## sap-49 (Splicing factor 3B subunit 4), Caenorhabditis elegans [Q09442]

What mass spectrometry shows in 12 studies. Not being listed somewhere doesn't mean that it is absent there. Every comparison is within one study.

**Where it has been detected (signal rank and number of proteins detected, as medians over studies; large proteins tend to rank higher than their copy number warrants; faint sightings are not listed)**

- young adult | rank 1500 of 5400 (1 study)
- gonad | rank 1100 of 2500 (1 study)
- whole organism | rank 2700 of 5200 (2 studies, 2000 to 3400)
- whole animal | rank 2900 of 4700 (2 studies, 2700 to 3100)
- whole body | rank 3200 of 5200 (5 studies, 1000 to 3300)
- L4 larva | rank 3700 of 6000 (1 study)

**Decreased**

- added Sip1 vs no added chaperone — insoluble fraction of lysate from non-synchronized hsp-17 deletion Caenorhabditis elegans heated at 37 °C — 2.1-fold (n=4)
- day 15 vs day 1 of adulthood, wild type — whole adult C. elegans worms — 1.7-fold (n=4)
- rpn-6 RNAi vs empty vector RNAi — whole day 5 adult Caenorhabditis elegans worms — 1.5-fold (n=3)

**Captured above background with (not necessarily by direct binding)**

- UV-crosslinked vs non-crosslinked oligo(dT) capture, vhl-1(ok161) mutant — oligo(dT) pull-downs from young adult vhl-1(ok161) mutant Caenorhabditis elegans worms — 8-fold (n=2)

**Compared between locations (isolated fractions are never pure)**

- gonad vs intestine, single-worm tissue — Caenorhabditis elegans — 19-fold higher (n=6)
- gonad vs intestine, tissue pooled from five worms — Caenorhabditis elegans — 6.8-fold higher (n=4)